Probable serine/threonine-protein kinase PBL19 (PBL19) in Arabidopsis thaliana [Q9LTC0]

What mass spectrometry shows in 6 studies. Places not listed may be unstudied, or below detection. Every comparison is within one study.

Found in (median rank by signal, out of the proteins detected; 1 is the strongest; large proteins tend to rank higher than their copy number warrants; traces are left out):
  seed | rank 5300 of 7800 (1 study)
  whole plant | rank 6900 of 10000 (1 study)

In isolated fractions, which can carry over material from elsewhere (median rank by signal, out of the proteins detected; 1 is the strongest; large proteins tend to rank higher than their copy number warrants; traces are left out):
  leaf, membranes | rank 560 of 2600 (1 study)

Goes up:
  pNHP1 line vs wild type [leaves of 28-day-old Arabidopsis thaliana plants]: 2.4-fold (n=3)
  pNHP2 line vs wild type [leaves of 28-day-old Arabidopsis thaliana plants]: 2.3-fold (n=3)
  snap33-1 mutant vs wild type [12-day-old Arabidopsis thaliana seedlings]: 2.8-fold (n=3)

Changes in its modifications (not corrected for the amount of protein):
  T43 phosphorylation (Q9LTC0): phosphite vs phosphate-starved [Arabidopsis thaliana suspension cell cultures]: 4.8-fold higher (n=3)
  T50 phosphorylation (Q9LTC0): phosphite vs phosphate-starved [Arabidopsis thaliana suspension cell cultures]: 7.1-fold higher (n=3)